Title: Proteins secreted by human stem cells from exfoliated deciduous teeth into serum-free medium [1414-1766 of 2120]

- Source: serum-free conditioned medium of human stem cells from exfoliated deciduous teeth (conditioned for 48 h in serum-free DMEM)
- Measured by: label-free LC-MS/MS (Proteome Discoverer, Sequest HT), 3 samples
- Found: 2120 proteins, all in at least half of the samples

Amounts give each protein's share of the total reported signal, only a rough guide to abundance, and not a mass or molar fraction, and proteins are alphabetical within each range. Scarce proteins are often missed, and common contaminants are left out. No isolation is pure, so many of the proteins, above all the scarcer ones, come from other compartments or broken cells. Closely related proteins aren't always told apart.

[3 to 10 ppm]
gene name	accession	name
ACP2	P11117	Lysosomal acid phosphatase
ADA	P00813	Adenosine deaminase
ADAMTS5	Q9UNA0	A disintegrin and metalloproteinase with thrombospondin motifs 5
ADK	P55263	Adenosine kinase
AIDA	Q96BJ3	Axin interactor, dorsalization-associated protein
AIFM1	O95831	Apoptosis-inducing factor 1, mitochondrial
ALDH9A1	P49189	4-trimethylaminobutyraldehyde dehydrogenase
AP1B1	Q10567	AP-1 complex subunit beta-1
AP1G1	O43747	AP-1 complex subunit gamma-1
ARHGDIB	P52566	Rho GDP-dissociation inhibitor 2
ARL3	P36405	ADP-ribosylation factor-like protein 3
ARPC5L	Q9BPX5	Actin-related protein 2/3 complex subunit 5-like protein
ARSJ	Q5FYB0	Arylsulfatase J
ATP6V1B2	P21281	V-type proton ATPase subunit B, brain isoform
BANF1	O75531	Barrier-to-autointegration factor
BIN1	O00499	Myc box-dependent-interacting protein 1
BTF3	P20290	Transcription factor BTF3
BZW1	Q7L1Q6	eIF5-mimic protein 2
C1QBP	Q07021	Complement component 1 Q subcomponent-binding protein, mitochondrial
CAD	P27708	Multifunctional protein CAD
CAMK2D	Q13557	Calcium/calmodulin-dependent protein kinase type II subunit delta
CARM1	Q86X55	Histone-arginine methyltransferase CARM1
CASK	O14936	Peripheral plasma membrane protein CASK
CCDC124	Q96CT7	Coiled-coil domain-containing protein 124
CCN4	O95388	CCN family member 4
CD9	P21926	CD9 antigen
CGREF1	Q99674	Cell growth regulator with EF hand domain protein 1
CHMP4B	Q9H444	Charged multivesicular body protein 4b
CHST12	Q9NRB3	Carbohydrate sulfotransferase 12
CNTN1	Q12860	Contactin-1
COLGALT1	Q8NBJ5	Procollagen galactosyltransferase 1
COPS7A	Q9UBW8	COP9 signalosome complex subunit 7a
CPOX	P36551	Oxygen-dependent coproporphyrinogen-III oxidase, mitochondrial
CRELD2	Q6UXH1	Protein disulfide isomerase CRELD2
CS	O75390	Citrate synthase, mitochondrial
CSTF1	Q05048	Cleavage stimulation factor subunit 1
CTPS1	P17812	CTP synthase 1
CUL1	Q13616	Cullin-1
DFFA	O00273	DNA fragmentation factor subunit alpha
DST	Q03001	Dystonin
ECH1	Q13011	Delta(3,5)-Delta(2,4)-dienoyl-CoA isomerase, mitochondrial
ECHS1	P30084	Enoyl-CoA hydratase, mitochondrial
EFNA5	P52803	Ephrin-A5
EHD3	Q9NZN3	EH domain-containing protein 3
EIF1	P41567	Eukaryotic translation initiation factor 1
EIF5	P55010	Eukaryotic translation initiation factor 5
EMILIN2	Q9BXX0	EMILIN-2
ENSEMBL:ENSBTAP00000011227	ENSEMBL:ENSBTAP00000011227	(Bos taurus) 15 kDa protein
ENSEMBL:ENSBTAP00000024466	ENSEMBL:ENSBTAP00000024466	(Bos taurus) 44 kDa protein
ENY2	Q9NPA8	Transcription and mRNA export factor ENY2
EPB41L2	O43491	Band 4.1-like protein 2
ERO1A	Q96HE7	ERO1-like protein alpha
ETFB	P38117	Electron transfer flavoprotein subunit beta
FAM20B	O75063	Glycosaminoglycan xylosylkinase
FAT4	Q6V0I7	Protocadherin Fat 4
FGF5	P12034	Fibroblast growth factor 5
FGFR1	P11362	Fibroblast growth factor receptor 1
FLT1	P17948	Vascular endothelial growth factor receptor 1
FUT11	Q495W5	GDP-fucose protein O-fucosyltransferase 4
FZD7	O75084	Frizzled-7
GALNT1	Q10472	Polypeptide N-acetylgalactosaminyltransferase 1
GALNT16	Q8N428	Polypeptide N-acetylgalactosaminyltransferase 16
GMFG	O60234	Glia maturation factor gamma
GNPNAT1	Q96EK6	Glucosamine 6-phosphate N-acetyltransferase
GOLGA3	Q08378	Golgin subfamily A member 3
GREM2	Q9H772	Gremlin-2
GRPEL1	Q9HAV7	GrpE protein homolog 1, mitochondrial
H2BC21	Q16778	Histone H2B type 2-E
HADH	Q16836	Hydroxyacyl-coenzyme A dehydrogenase, mitochondrial
HDHD2	Q9H0R4	Haloacid dehalogenase-like hydrolase domain-containing protein 2
HLA-H	P01893	Putative HLA class I histocompatibility antigen, alpha chain H
HNRNPH3	P31942	Heterogeneous nuclear ribonucleoprotein H3
HNRNPL	P14866	Heterogeneous nuclear ribonucleoprotein L
HNRNPR	O43390	Heterogeneous nuclear ribonucleoprotein R
HNRNPUL2	Q1KMD3	Heterogeneous nuclear ribonucleoprotein U-like protein 2
HSBP1	O75506	Heat shock factor-binding protein 1
HSPBP1	Q9NZL4	Hsp70-binding protein 1
HYPK	Q9NX55	Huntingtin-interacting protein K
IARS1	P41252	Isoleucine--tRNA ligase, cytoplasmic
IDUA	P35475	Alpha-L-iduronidase
IFT25	Q9Y547	Intraflagellar transport protein 25 homolog
ILF2	Q12905	Interleukin enhancer-binding factor 2
IRGQ	Q8WZA9	Immunity-related GTPase family Q protein
ISYNA1	Q9NPH2	Inositol-3-phosphate synthase 1
ITGA1	P56199	Integrin alpha-1
JPT2	Q9H910	Jupiter microtubule associated homolog 2
KIFBP	Q96EK5	KIF-binding protein
KIRREL1	Q96J84	Kin of IRRE-like protein 1
KLC1	Q07866	Kinesin light chain 1
KPNA3	O00505	Importin subunit alpha-4
KRT7	Q3KNV1	KRT7 protein
LACTB2	Q53H82	Endoribonuclease LACTB2
LCP1	P13796	Plastin-2
LMCD1	Q9NZU5	LIM and cysteine-rich domains protein 1
LMOD1	P29536	Leiomodin-1
LRRFIP2	Q9Y608	Leucine-rich repeat flightless-interacting protein 2
LSM1	O15116	U6 snRNA-associated Sm-like protein LSm1
LSM3	P62310	U6 snRNA-associated Sm-like protein LSm3
LSM4	Q9Y4Z0	U6 snRNA-associated Sm-like protein LSm4
MCM6	Q14566	DNA replication licensing factor MCM6
MET	P08581	Hepatocyte growth factor receptor
METAP2	P50579	Methionine aminopeptidase 2
MIX23	Q4VC31	Protein MIX23
MOCS2	O96033	Molybdopterin synthase sulfur carrier subunit
MOXD1	Q6UVY6	DBH-like monooxygenase protein 1
NAA10	P41227	N-alpha-acetyltransferase 10
NECTIN3	Q9NQS3	Nectin-3
NHERF1	O14745	Na(+)/H(+) exchange regulatory cofactor NHE-RF1
NIPSNAP3A	Q9UFN0	Protein NipSnap homolog 3A
NUP62	P37198	Nuclear pore glycoprotein p62
OGN	P20774	Mimecan
OPTN	Q96CV9	Optineurin
OXCT1	P55809	Succinyl-CoA:3-ketoacid coenzyme A transferase 1, mitochondrial
PABPN1	Q86U42	Polyadenylate-binding protein 2
PACSIN3	Q9UKS6	Protein kinase C and casein kinase substrate in neurons protein 3
PARP1	P09874	Poly [ADP-ribose] polymerase 1
PCBP2	Q15366	Poly(rC)-binding protein 2
PCDHGA12	O60330	Protocadherin gamma-A12
PDGFA	P04085	Platelet-derived growth factor subunit A
PDXK	O00764	Pyridoxal kinase
PGP	A6NDG6	Glycerol-3-phosphate phosphatase
PIN4	Q9Y237	Peptidyl-prolyl cis-trans isomerase NIMA-interacting 4
PITHD1	Q9GZP4	PITH domain-containing protein 1
PITPNA	Q00169	Phosphatidylinositol transfer protein alpha isoform
PLAUR	Q03405	Urokinase plasminogen activator surface receptor
PML	P29590	Protein PML
PPP3R1	P63098	Calcineurin subunit B type 1
PPT1	P50897	Palmitoyl-protein thioesterase 1
PRKAR2A	P13861	cAMP-dependent protein kinase type II-alpha regulatory subunit
PSMB10	P40306	Proteasome subunit beta type-10
PSMB9	P28065	Proteasome subunit beta type-9
PSMD14	O00487	26S proteasome non-ATPase regulatory subunit 14
PSMD5	Q16401	26S proteasome non-ATPase regulatory subunit 5
PSMD9	O00233	26S proteasome non-ATPase regulatory subunit 9
PURA	Q00577	Transcriptional activator protein Pur-alpha
QSOX2	Q6ZRP7	Sulfhydryl oxidase 2
RAB2B	Q8WUD1	Ras-related protein Rab-2B
RABIF	P47224	Guanine nucleotide exchange factor MSS4
RALA	P11233	Ras-related protein Ral-A
RANBP3	Q9H6Z4	Ran-binding protein 3
RAP1GDS1	P52306	Rap1 GTPase-GDP dissociation stimulator 1
RBX1	P62877	E3 ubiquitin-protein ligase RBX1
RPL27A	P46776	Large ribosomal subunit protein uL15
RPL35	P42766	Large ribosomal subunit protein uL29
RPRD1A	Q96P16	Regulation of nuclear pre-mRNA domain-containing protein 1A
RPS17	P08708	Small ribosomal subunit protein eS17
RRAS	P10301	Ras-related protein R-Ras
RTCB	Q9Y3I0	RNA-splicing ligase RtcB homolog
SAE1	Q9UBE0	SUMO-activating enzyme subunit 1
SEC13	P55735	Protein SEC13 homolog
SEMA6D	Q8NFY4	Semaphorin-6D
SERPINB8	P50452	Serpin B8
SERPINB9	P50453	Serpin B9
SF1	Q15637	Splicing factor 1
SF3B1	O75533	Splicing factor 3B subunit 1
SGTA	O43765	Small glutamine-rich tetratricopeptide repeat-containing protein alpha
SORBS2	O94875	Sorbin and SH3 domain-containing protein 2
SORD	Q00796	Sorbitol dehydrogenase
SORT1	Q99523	Sortilin
STX12	Q86Y82	Syntaxin-12
SULF1	Q8IWU6	Extracellular sulfatase Sulf-1
SUPT16H	Q9Y5B9	FACT complex subunit SPT16
TCEA1	P23193	Transcription elongation factor A protein 1
TCEAL3	Q969E4	Transcription elongation factor A protein-like 3
TCN2	P20062	Transcobalamin-2
TGFB1I1	O43294	Transforming growth factor beta-1-induced transcript 1 protein
TGFB3	P10600	Transforming growth factor beta-3 proprotein
TIA1	P31483	Cytotoxic granule associated RNA binding protein TIA1
TINAGL1	Q9GZM7	Tubulointerstitial nephritis antigen-like
TIPRL	O75663	TIP41-like protein
TMEM130	Q8N3G9	Transmembrane protein 130
TOLLIP	Q9H0E2	Toll-interacting protein
TOM1	O60784	Target of Myb1 membrane trafficking protein
TRAPPC3	O43617	Trafficking protein particle complex subunit 3
TSG101	Q99816	Tumor susceptibility gene 101 protein
UAP1	Q16222	UDP-N-acetylhexosamine pyrophosphorylase
UBLCP1	Q8WVY7	Ubiquitin-like domain-containing CTD phosphatase 1
UBQLN1	Q9UMX0	Ubiquilin-1
USO1	O60763	General vesicular transport factor p115
USP15	Q9Y4E8	Ubiquitin carboxyl-terminal hydrolase 15
VAPB	O95292	Vesicle-associated membrane protein-associated protein B/C
VDAC1	P21796	Non-selective voltage-gated ion channel VDAC1
VPS26A	O75436	Vacuolar protein sorting-associated protein 26A
XPNPEP1	Q9NQW7	Xaa-Pro aminopeptidase 1
YARS1	P54577	Tyrosine--tRNA ligase, cytoplasmic

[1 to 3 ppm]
symbol	accession	name
A4GALT	Q9NPC4	Lactosylceramide 4-alpha-galactosyltransferase
ABHD14A	Q9BUJ0	Protein ABHD14A
ACBD3	Q9H3P7	Golgi resident protein GCP60
ACOT1	Q86TX2	Acyl-coenzyme A thioesterase 1
ACTN3	Q08043	Alpha-actinin-3
ACY1	Q03154	Aminoacylase-1
AGA	P20933	N(4)-(beta-N-acetylglucosaminyl)-L-asparaginase
AGFG1	P52594	Arf-GAP domain and FG repeat-containing protein 1
AMPD2	Q01433	AMP deaminase 2
AMPH	P49418	Amphiphysin
ANKRD13A	Q8IZ07	Ankyrin repeat domain-containing protein 13A
ANP32E	Q9BTT0	Acidic leucine-rich nuclear phosphoprotein 32 family member E
ANXA7	P20073	Annexin A7
AP1M1	Q9BXS5	AP-1 complex subunit mu-1
AP3B1	O00203	AP-3 complex subunit beta-1
APPL1	Q9UKG1	DCC-interacting protein 13-alpha
APPL2	Q8NEU8	DCC-interacting protein 13-beta
C11orf54	Q9H0W9	Ester hydrolase C11orf54
CAMK2G	Q13555	Calcium/calmodulin-dependent protein kinase type II subunit gamma
CBR3	O75828	Carbonyl reductase [NADPH] 3
CCDC50	Q8IVM0	Coiled-coil domain-containing protein 50
CD55	P08174	Complement decay-accelerating factor
CHMP3	Q9Y3E7	Charged multivesicular body protein 3
CHRDL1	Q9BU40	Chordin-like protein 1
CIAPIN1	Q6FI81	Anamorsin
CNPY3	Q9BT09	Protein canopy homolog 3
CNRIP1	Q96F85	CB1 cannabinoid receptor-interacting protein 1
COPZ1	P61923	Coatomer subunit zeta-1
CPNE3	O75131	Copine-3
CSE1L	P55060	Exportin-2
CYGB	Q8WWM9	Cytoglobin
DAB2	P98082	Disabled homolog 2
DCBLD1	Q8N8Z6	Discoidin, CUB and LCCL domain-containing protein 1
DCBLD2	Q96PD2	Discoidin, CUB and LCCL domain-containing protein 2
DCUN1D1	Q96GG9	DCN1-like protein 1
DDB2	Q92466	DNA damage-binding protein 2
DDRGK1	Q96HY6	DDRGK domain-containing protein 1
DDX42	Q86XP3	ATP-dependent RNA helicase DDX42
DEK	P35659	Protein DEK
DHX15	O43143	ATP-dependent RNA helicase DHX15
DLST	P36957	Dihydrolipoyllysine-residue succinyltransferase component of 2-oxoglutarate dehydrogenase complex, mitochondrial
DMD	P11532	Dystrophin
DNAJC10	Q8IXB1	DnaJ homolog subfamily C member 10
DYNC1LI1	Q9Y6G9	Cytoplasmic dynein 1 light intermediate chain 1
ECHDC1	Q9NTX5	Ethylmalonyl-CoA decarboxylase
ECI1	P42126	Enoyl-CoA delta isomerase 1, mitochondrial
EFNB1	P98172	Ephrin-B1
EIF3E	P60228	Eukaryotic translation initiation factor 3 subunit E
EIF3K	Q9UBQ5	Eukaryotic translation initiation factor 3 subunit K
EIF3L	Q9Y262	Eukaryotic translation initiation factor 3 subunit L
ENDOD1	O94919	Endonuclease domain-containing 1 protein
EPS15	P42566	Epidermal growth factor receptor substrate 15
ERAP2	Q6P179	Endoplasmic reticulum aminopeptidase 2
FAHD1	Q6P587	Oxaloacetate tautomerase FAHD1, mitochondrial
FAM50A	Q14320	Protein FAM50A
FARSA	Q9Y285	Phenylalanine--tRNA ligase alpha subunit
FARSB	Q9NSD9	Phenylalanine--tRNA ligase beta subunit
FURIN	P09958	Furin
FYCO1	Q9BQS8	FYVE and coiled-coil domain-containing protein 1
G3BP2	Q9UN86	Ras GTPase-activating protein-binding protein 2
GBA1	P04062	Lysosomal acid glucosylceramidase
GLA	P06280	Alpha-galactosidase A
GLB1	P16278	Beta-galactosidase
GMPR2	Q9P2T1	GMP reductase 2
GPNMB	Q14956	Transmembrane glycoprotein NMB
GSTK1	Q9Y2Q3	Glutathione S-transferase kappa 1
GSTM3	P21266	Glutathione S-transferase Mu 3
H1-0	P07305	Histone H1.0
H2AC25	Q7L7L0	Histone H2A type 3
H3-7	Q5TEC6	Histone H3-7
HABP2	Q14520	Factor VII-activating protease
HIBADH	P31937	3-hydroxyisobutyrate dehydrogenase, mitochondrial
HMGB3	O15347	High mobility group protein B3
HUWE1	Q7Z6Z7	E3 ubiquitin-protein ligase HUWE1
IFI16	Q16666	Gamma-interferon-inducible protein 16
IMPDH2	P12268	Inosine-5'-monophosphate dehydrogenase 2
INA	Q16352	Alpha-internexin
JAM3	Q9BX67	Junctional adhesion molecule C
KANK1	Q14678	KN motif and ankyrin repeat domain-containing protein 1
KPNA4	O00629	Importin subunit alpha-3
KRAS	P01116	GTPase KRas
LAMTOR3	Q9UHA4	Ragulator complex protein LAMTOR3
LARP1	Q6PKG0	La-related protein 1
LIPA	P38571	Lysosomal acid lipase/cholesteryl ester hydrolase
MAN1A2	O60476	Mannosyl-oligosaccharide 1,2-alpha-mannosidase IB
MAN1C1	Q9NR34	Mannosyl-oligosaccharide 1,2-alpha-mannosidase IC
MAP2K1	Q02750	Dual specificity mitogen-activated protein kinase kinase 1
MAPK14	Q16539	Mitogen-activated protein kinase 14
MAPRE2	Q15555	Microtubule-associated protein RP/EB family member 2
MARS1	P56192	Methionine--tRNA ligase, cytoplasmic
MBNL2	Q5VZF2	Muscleblind-like protein 2
MCM7	P33993	DNA replication licensing factor MCM7
MDP1	Q86V88	Magnesium-dependent phosphatase 1
MEI4	A8MW99	Meiosis-specific protein MEI4
MGAT2	Q10469	Alpha-1,6-mannosyl-glycoprotein 2-beta-N-acetylglucosaminyltransferase
MYH10	P35580	Myosin-10
NIF3L1	Q9GZT8	NIF3-like protein 1
NQO2	P16083	Ribosyldihydronicotinamide dehydrogenase [quinone]
NSF	P46459	Vesicle-fusing ATPase
NUDCD1	Q96RS6	NudC domain-containing protein 1
NUDT21	O43809	Cleavage and polyadenylation specificity factor subunit 5
NUDT9	Q9BW91	ADP-ribose pyrophosphatase, mitochondrial
NXN	Q6DKJ4	Nucleoredoxin
OSBP	P22059	Oxysterol-binding protein 1
PAWR	Q96IZ0	PRKC apoptosis WT1 regulator protein
PCSK5	Q92824	Proprotein convertase subtilisin/kexin type 5
PDCL3	Q9H2J4	Phosducin-like protein 3
PFDN1	O60925	Prefoldin subunit 1
PI16	Q6UXB8	Peptidase inhibitor 16
PLD3	Q8IV08	5'-3' exonuclease PLD3
PLXNA3	P51805	Plexin-A3
POMK	Q9H5K3	Protein O-mannose kinase
PPP1R7	Q15435	Protein phosphatase 1 regulatory subunit 7
PREP	P48147	Prolyl endopeptidase
PSG11	Q9UQ72	Pregnancy-specific beta-1-glycoprotein 11
PSMF1	Q92530	Proteasome inhibitor PI31 subunit
PYCARD	Q9ULZ3	Apoptosis-associated speck-like protein containing a CARD
PYM1	Q9BRP8	Partner of Y14 and mago
RAB23	Q9ULC3	Ras-related protein Rab-23
RBBP9	O75884	Serine hydrolase RBBP9
RBMXL1	Q96E39	RNA binding motif protein, X-linked-like-1
RCC2	Q9P258	Protein RCC2
REPS1	Q96D71	RalBP1-associated Eps domain-containing protein 1
RFTN1	Q14699	Raftlin
RGS10	O43665	Regulator of G-protein signaling 10
RIDA	P52758	2-iminobutanoate/2-iminopropanoate deaminase
RMDN1	Q96DB5	Regulator of microtubule dynamics protein 1
RMDN3	Q96TC7	Regulator of microtubule dynamics protein 3
RPL18A	Q02543	Large ribosomal subunit protein eL20
RPL23A	P62750	Large ribosomal subunit protein uL23
RPL8	P62917	Large ribosomal subunit protein uL2
RPRD1B	Q9NQG5	Regulation of nuclear pre-mRNA domain-containing protein 1B
RPS24	P62847	Small ribosomal subunit protein eS24
RRAS2	P62070	Ras-related protein R-Ras2
SAFB	Q15424	Scaffold attachment factor B1
SARNP	P82979	SAP domain-containing ribonucleoprotein
SCFD1	Q8WVM8	Sec1 family domain-containing protein 1
SEMA3C	Q99985	Semaphorin-3C
SEPTIN8	Q92599	Septin-8
SERBP1	Q8NC51	SERPINE1 mRNA-binding protein 1
SETD7	Q8WTS6	Histone-lysine N-methyltransferase SETD7
SF3A3	Q12874	Splicing factor 3A subunit 3
SF3B4	Q15427	Splicing factor 3B subunit 4
SLIT3	O75094	Slit homolog 3 protein
SNRPA	P09012	U1 small nuclear ribonucleoprotein A
SNTB1	Q13884	Beta-1-syntrophin
SRGAP1	Q7Z6B7	SLIT-ROBO Rho GTPase-activating protein 1
SRP14	P37108	Signal recognition particle 14 kDa protein
STAMBP	O95630	STAM-binding protein
SUMF1	Q8NBK3	Formylglycine-generating enzyme
SYNC	Q9H7C4	Syncoilin
SYNM	O15061	Synemin
TAF15	Q92804	TATA-binding protein-associated factor 2N
TBL1XR1	Q9BZK7	F-box-like/WD repeat-containing protein TBL1XR1
TNFRSF1A	P19438	Tumor necrosis factor receptor superfamily member 1A
TP53BP1	Q12888	TP53-binding protein 1
TXLNA	P40222	Alpha-taxilin
TXN2	Q99757	Thioredoxin, mitochondrial
U2AF2	P26368	Splicing factor U2AF 65 kDa subunit
UBE2H	P62256	Ubiquitin-conjugating enzyme E2 H
UBE2L6	O14933	Ubiquitin/ISG15-conjugating enzyme E2 L6
UBFD1	O14562	Ubiquitin domain-containing protein UBFD1
UBXN1	Q04323	UBX domain-containing protein 1
UPF1	Q92900	Regulator of nonsense transcripts 1
VPS35	Q96QK1	Vacuolar protein sorting-associated protein 35
WDR26	Q9H7D7	WD repeat-containing protein 26
XXYLT1	Q8NBI6	Xyloside xylosyltransferase 1
ZC3H15	Q8WU90	Zinc finger CCCH domain-containing protein 15